# Amniotic fluid proteome of human fetuses with myelomeningocele compared with healthy fetuses

Myelomeningocele is the most severe open form of spina bifida. The neural tube fails to close, and the spinal cord and meninges protrude through a defect in the back, exposing nervous tissue and cerebrospinal fluid to the amniotic cavity. Amniotic fluid from singleton pregnancies with an affected fetus was compared with fluid from pregnancies with healthy fetuses. The samples were taken by amniocentesis across a wide span of gestational ages.

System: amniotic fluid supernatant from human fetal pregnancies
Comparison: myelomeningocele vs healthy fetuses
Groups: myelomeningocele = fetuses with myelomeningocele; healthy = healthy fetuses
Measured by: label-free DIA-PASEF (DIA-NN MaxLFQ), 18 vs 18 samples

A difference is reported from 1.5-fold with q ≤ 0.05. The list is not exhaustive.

Of 1803 proteins compared, 58 were higher and 49 lower in “myelomeningocele” than in “healthy”.

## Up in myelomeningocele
Seizure protein 6 homolog (SEZ6): 22×, 18/18 agree; Amyloid beta precursor like protein 1 (APLP1): 17×, 18/18 agree; Neural cell adhesion molecule L1-like protein (CHL1): 15×, 18/18 agree; Secretogranin-3 (SCG3): 11×, 18/18 agree; Protein kinase C-binding protein NELL2 (NELL2): 9.6×, 18/18 agree; WAP, Kazal, immunoglobulin, Kunitz and NTR domain-containing protein 2 (WFIKKN2): 6.5×, 18/18 agree; Neuroligin-1 (NLGN1): 6×, 17/17 agree; Apolipoprotein B-100 (APOB): 5.9×, 18/18 agree; Neuronal cell adhesion molecule (NRCAM): 4.8×, 18/18 agree.
Draxin (DRAXIN): 4.4×, 18/18 agree; Multiple epidermal growth factor-like domains protein 10 (MEGF10): 3.3×, 17/17 agree; Alpha-fetoprotein (AFP): 3.3×, 17/18 agree; Apolipoprotein E (APOE): 2.9×, 18/18 agree; Alpha-2-macroglobulin (A2M): 2.8×, 18/18 agree; Neogenin (NEO1): 2.7×, 18/18 agree; ProSAAS (PCSK1N): 2.7×, 14/14 agree; Arylsulfatase B (ARSB): 2.4×, 13/13 agree; Voltage-dependent calcium channel subunit alpha-2/delta-1 (CACNA2D1): 2.3×, 18/18 agree.
SPARC-related modular calcium-binding protein 1 (SMOC1): 2.3×, 15/18 agree; Thrombospondin-4 (THBS4): 2.2×, 18/18 agree; Intelectin-1 (ITLN1): 2.2×, 17/18 agree; Neural cell adhesion molecule 1 (NCAM1): 2.1×, 18/18 agree; Voltage-gated chloride channel TMC4 (TMC4): 2×, 15/15 agree; Neurotrimin (NTM): 1.9×, 16/18 agree; Tumor necrosis factor receptor superfamily member 21 (TNFRSF21): 1.9×, 13/14 agree; Insulin-like growth factor-binding protein-like 1 (IGFBPL1): 1.8×, 16/18 agree; Secretogranin-1 (CHGB): 1.8×, 13/16 agree.
Contactin-1 (CNTN1): 1.8×, 18/18 agree; Podocalyxin-like protein 2 (PODXL2): 1.8×, 16/18 agree; Multiple epidermal growth factor-like domains protein 8 (MEGF8): 1.8×, 17/18 agree; Amyloid-beta precursor protein (APP): 1.7×, 17/18 agree; Noelin (OLFM1): 1.7×, 18/18 agree; Kallikrein-10 (KLK10): 1.7×, 18/18 agree; Cholinesterase (BCHE): 1.7×, 18/18 agree; Integrin beta-2 (ITGB2): 1.7×, 16/18 agree; Plexin domain-containing protein 2 (PLXDC2): 1.7×, 17/18 agree.
Low affinity immunoglobulin gamma Fc region receptor III-B (FCGR3B/FCGR3A): 1.7×, 15/18 agree; Limbic system-associated membrane protein (LSAMP): 1.7×, 18/18 agree; Versican core protein (VCAN): 1.7×, 16/18 agree; Isochorismatase domain-containing protein 1 (ISOC1): 1.6×, 17/18 agree; Ubiquitin-conjugating enzyme E2 variant 2 (UBE2V2): 1.6×, 16/17 agree; Secretogranin-2 (SCG2): 1.6×, 9/9 agree; Apolipoprotein M (APOM): 1.6×, 17/18 agree; Roundabout homolog 1 (ROBO1): 1.6×, 16/18 agree; Cytosol aminopeptidase (LAP3): 1.6×, 15/16 agree.
Transferrin receptor protein 1 (TFRC): 1.6×, 18/18 agree; Cathepsin B (CTSB): 1.6×, 14/18 agree; Cathepsin D (CTSD): 1.5×, 16/18 agree; NIF3-like protein 1 (NIF3L1): 1.5×, 17/18 agree; Heme oxygenase 1 (HMOX1): 1.5×, 17/18 agree; Cadherin-2 (CDH2): 1.5×, 16/18 agree; Cadherin-8 (CDH8): 1.5×, 15/18 agree.

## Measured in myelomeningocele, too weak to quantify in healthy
Brevican core protein (BCAN): 18/18 replicates; Seizure 6-like protein (SEZ6L): 18/18 replicates; NELL2-interacting cell ontogeny regulator 1 (NICOL1): 18/18 replicates; Neurocan core protein (NCAN): 17/18 replicates; Neurexin-1 (NRXN1): 17/18 replicates; Contactin-2 (CNTN2): 16/18 replicates.

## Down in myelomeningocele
Immunoglobulin heavy variable 6-1 (IGHV6-1): 3.3×, 18/18 agree; Platelet-activating factor acetylhydrolase IB subunit alpha2 (PAFAH1B2): 3.2×, 8/8 agree; Choriogonadotropin subunit beta variant 1 (CGB1/CGB3/CGB7/…): 2.7×, 14/18 agree; Low affinity immunoglobulin gamma Fc region receptor III-A (FCGR3A): 2.5×, 18/18 agree; Ig-like domain-containing protein (A0A0G2JRQ6): 2.5×, 14/17 agree; Immunoglobulin kappa variable 3-20 (IGKV3-20): 2.4×, 17/18 agree; ICOS ligand (ICOSLG): 2×, 18/18 agree; CCN family member 2 (CCN2): 2×, 18/18 agree; Ephrin-B1 (EFNB1): 2×, 18/18 agree; Fibroblast growth factor receptor 4 (FGFR4): 1.9×, 12/14 agree; Myoglobin (MB): 1.9×, 15/16 agree; Butyrophilin subfamily 2 member A1 (BTN2A1/BTN2A2): 1.9×, 15/16 agree; Paired immunoglobulin-like type 2 receptor alpha (PILRA): 1.9×, 9/9 agree; Secreted frizzled-related protein 3 (FRZB): 1.9×, 17/18 agree.
Pregnancy-specific beta-1-glycoprotein 1 (PSG1): 1.9×, 15/18 agree; Nectin-2 (NECTIN2): 1.8×, 18/18 agree; Corticotropin-releasing factor-binding protein (CRHBP): 1.8×, 12/14 agree; Spondin-2 (SPON2): 1.8×, 18/18 agree; Immunoglobulin J chain (JCHAIN): 1.8×, 16/18 agree; Basigin (BSG): 1.8×, 18/18 agree; Complement factor H-related protein 4 (CFHR4): 1.8×, 17/18 agree; Immunoglobulin kappa variable 1-5 (IGKV1-5): 1.7×, 16/18 agree; Growth hormone variant (GH2/CSH1/CSH2): 1.7×, 17/18 agree; Complement factor H-related protein 2 (CFHR2/CFHR1): 1.7×, 14/18 agree; Protein shisa-5 (SHISA5): 1.7×, 17/18 agree; Collagen triple helix repeat-containing protein 1 (CTHRC1): 1.7×, 17/18 agree; Insulin-like growth factor 2 (IGF2): 1.7×, 15/17 agree; Junctional adhesion molecule B (JAM2): 1.6×, 17/18 agree.
CCN family member 3 (CCN3): 1.6×, 17/18 agree; Poliovirus receptor (PVR): 1.6×, 17/18 agree; Ganglioside GM2 activator (GM2A): 1.6×, 18/18 agree; Matrix metalloproteinase-14 (MMP14): 1.6×, 14/16 agree; Vacuolar protein sorting-associated protein 29 (VPS29): 1.6×, 13/16 agree; Junctional adhesion molecule A (F11R): 1.6×, 16/18 agree; Lymphatic vessel endothelial hyaluronic acid receptor 1 (LYVE1): 1.6×, 18/18 agree; Complement component C8 gamma chain (C8G): 1.6×, 15/18 agree; Immunoglobulin heavy variable 5-51 (IGHV5-51): 1.6×, 17/18 agree; Tyrosine-protein kinase transmembrane receptor ROR2 (ROR2): 1.6×, 17/17 agree; Protein AMBP (AMBP): 1.6×, 17/18 agree; Tumor necrosis factor receptor superfamily member 12A (TNFRSF12A): 1.5×, 16/18 agree; Epsilon-sarcoglycan (SGCE): 1.5×, 16/18 agree; Frizzled-8 (FZD8): 1.5×, 17/18 agree.
Platelet basic protein (PPBP): 1.5×, 15/18 agree; Thioredoxin domain-containing protein 5 (TXNDC5): 1.5×, 18/18 agree; Spondin-1 (SPON1): 1.5×, 16/18 agree; Adapter SH3BGRL (SH3BGRL): 1.5×, 18/18 agree; CD320 antigen (CD320): 1.5×, 16/18 agree; Endosialin (CD248): 1.5×, 17/18 agree; Ephrin type-B receptor 3 (EPHB3): 1.5×, 17/18 agree.

Nervous-system proteins dominate the increases: seizure protein 6, APLP1, CHL1, NRCAM, neurexin-1, the brain proteoglycans brevican and neurocan, and contactins. Several of these are shed ectodomains released by BACE1, and the pattern fits cerebrospinal fluid or neural tissue leaking into the amniotic fluid. Raised alpha-fetoprotein is a long-known marker of open neural tube defects, and placental products such as choriogonadotropin beta, PSG1 and placental growth hormone are lower; because many of these change with gestational age, differences in sampling time between groups may contribute.